Title: RNA-binding protein 4B (Rbm4b), Mus musculus [Q8VE92]

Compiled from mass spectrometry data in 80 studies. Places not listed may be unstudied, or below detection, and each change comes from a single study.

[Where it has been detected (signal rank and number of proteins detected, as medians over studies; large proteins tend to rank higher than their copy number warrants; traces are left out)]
  spermatogonia; no. 1400 of 7300 (1 study)
  spermatocytes; no. 1500 of 7000 (1 study)
  cortical neurons (Mus musculus with West Nile virus); no. 1400 of 4800 (1 study)
  activated CD4+ T cells; no. 1400 of 4600 (2 studies, 1200 to 1600)
  naive CD4+ T cells; no. 1400 of 4200 (2 studies, 1000 to 1700)
  pancreatic cancer cells; no. 1800 of 7100 (1 study)
  ovary; no. 2000 of 7900 (1 study)
  cortical GFP-negative cells; no. 1600 of 4700 (1 study)
  spinal cord stem cell cultures; no. 2100 of 7700 (1 study)
  thymus; no. 2400 of 8000 (1 study)
  Th2 cells; no. 2300 of 7100 (1 study)
  Hepa 1-6 cells; no. 2400 of 7800 (1 study)
  cortical neurons; no. 1900 of 4900 (3 studies, 1700 to 2800)
  CD4+ T cells; no. 2500 of 7400 (3 studies, 1800 to 2500)
  round spermatids; no. 2300 of 6100 (2 studies, 2100 to 2500)
  retina; no. 2300 of 5800 (3 studies, 2200 to 3800)
  CD8+ T cells; no. 2600 of 7100 (3 studies, 1300 to 2600)
  glomerulus; no. 2400 of 6300 (1 study)
  testis; no. 2900 of 7800 (4 studies, 2600 to 6500)
  hepatocytes; no. 2400 of 5300 (2 studies, 1500 to 3200)
  dentate gyrus granule cell layer; no. 2100 of 3700 (1 study)
  neural retina; no. 2500 of 5300 (1 study)
  spleen; no. 3300 of 8500 (2 studies)
  primary myoblasts; no. 2800 of 6000 (1 study)
  mini-oocytes; no. 2800 of 6000 (1 study)
  thalamus; no. 3500 of 8800 (1 study)
  cerebellum; no. 3000 of 6600 (3 studies, 3000 to 3100)
  hepatoma cells; no. 3500 of 8600 (1 study)
  IMG microglial cells; no. 3400 of 7700 (2 studies, 3200 to 3600)
  pancreatic islets; no. 3400 of 7200 (2 studies, 2100 to 4800)
  pluripotent stem cells; no. 3400 of 7000 (1 study)
  astrocytes; no. 3400 of 6800 (2 studies, 3100 to 3600)
  striatum; no. 3800 of 8800 (1 study)
  liver; no. 3300 of 6500 (5 studies, 2200 to 3700)
  microglia; no. 3200 of 5800 (2 studies, 2800 to 3600)
  kidney glomerulus; no. 4000 of 8800 (1 study)
  cultured hippocampal neurons; no. 2900 of 4400 (1 study)
  intestinal crypts; no. 2800 of 4100 (1 study)
  embryonic stem cells; no. 3400 of 5700 (3 studies, 2400 to 3500)
  C2C12 cells; no. 3800 of 7200 (1 study)
  retinal progenitor cells; no. 3100 of 4700 (1 study)
  RAW264.7 cells; no. 3300 of 4900 (1 study)
  hippocampus; no. 4000 of 6300 (4 studies, 2900 to 4400)
  kidney; no. 4300 of 6600 (1 study)
  hippocampal neurons; no. 4800 of 8000 (1 study)
  lung; no. 5700 of 9700 (1 study)
  colon; no. 5100 of 7500 (1 study)

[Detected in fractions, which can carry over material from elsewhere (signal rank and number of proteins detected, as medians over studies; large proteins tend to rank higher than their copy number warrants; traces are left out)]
  embryonic stem cells, chromatin; no. 1800 of 7900 (1 study)
  liver, nuclear extract; no. 1700 of 6500 (1 study)
  pluripotent stem cells, chromatin; no. 1600 of 5600 (1 study)
  C2C12 cells, nucleus; no. 1600 of 5800 (1 study)
  kidney, nuclear extract; no. 1900 of 7200 (1 study)
  small intestinal epithelial cells, membranes; no. 1900 of 6400 (1 study)

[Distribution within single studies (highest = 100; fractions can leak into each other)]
  cerebellum 100, olfactory bulb 68, hippocampus 40, tectum 37, down to striatum 34

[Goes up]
  primary B cells from mouse lymph nodes | activated vs naive | 1.7-fold (n=3)
  FACS-sorted blood progenitor cells from mice | GATA-2 -77 enhancer mutant vs wild type | 1.8-fold (n=3)
  right ventricle of mice | Pkp2 conditional knockout vs control | 1.3-fold (n=5)

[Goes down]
  primary B cells from mouse lymph nodes, activated in culture | LPS + IL-4 stimulation vs naive | 2.2-fold (n=3)
  B cells purified from lymph nodes of adult C57BL/6 mice | anti-IgM + anti-CD40 + IL-4 (40 h) vs naive | 1.5-fold (n=3)
  brain of C57BL/6J mice | 4 weeks vs 1 week of age | 2.2-fold (n=9)
  oocytes isolated from mouse ovaries | postnatal day 5 vs day 2 | 4.7-fold (n=6)
  pancreatic islets of female mice | beta-cell Vps41 knockout vs floxed control | 1.6-fold (n=3)
  primary hepatocytes isolated from liver of adult male C57BL/6NTac mice and 2D-cultured vs liver of adult male C57BL/6NTac mice | 24 h 2D culture of primary hepatocytes vs whole liver | quantified only in Liver (n=8)
  testes of adult mice | Mov10l1 conditional knockout vs littermate control | 2-fold (n=5)

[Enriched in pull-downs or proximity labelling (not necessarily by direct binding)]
  RNA-bound peptides from brain cells of 12-week-old wild-type and R6/2 Huntington's disease model mice | UV cross-linked vs non-cross-linked, wild type | quantified only in WT UV (n=5)
  RNA-bound peptides from brain cells of 12-week-old wild-type and R6/2 Huntington's disease model mice | UV cross-linked vs non-cross-linked, R6/2 model | quantified only in HD UV (n=5)
  streptavidin pull-downs from mouse cells expressing ectromelia virus C15 protein constructs | C15-TurboID proximity labeling vs 802-TurboID control | 2.7-fold (n=5)
  GST pull-downs from nuclear extracts of livers of adult male C57BL/6N mice | GST-Zfp697 pull-down vs GST alone | quantified only in GST-Zfp697 (n=3)

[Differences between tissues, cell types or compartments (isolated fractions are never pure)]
  Mus musculus | cerebellum vs frontal cortex | 2.9-fold higher (n=8)
  Mus musculus | GFP-positive interneurons vs GFP-negative cells, both from sham mice | 4.2-fold higher (n=6)
  Mus musculus | dentate gyrus granule cells vs CA pyramidal cells | 3.2-fold higher (n=2)
  Mus musculus nuclear extract | lung vs liver, ZT7 | 3.8-fold lower (n=3)
  Mus musculus nuclear extract | lung vs liver, ZT10 | 2.2-fold lower (n=3)

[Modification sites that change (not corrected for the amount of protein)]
  S86 phosphorylation (Q8VE92): mouse Ba/F3 pro-B cells expressing JAK2 | ruxolitinib and EPO vs EPO alone, wild-type JAK2 | 2.2-fold lower (n=4)
  S86 phosphorylation (Q8VE92): mouse Ba/F3 pro-B cells expressing JAK2 V617F | Ybx1 shRNA knockdown vs non-targeting shRNA | 1.5-fold lower (n=4)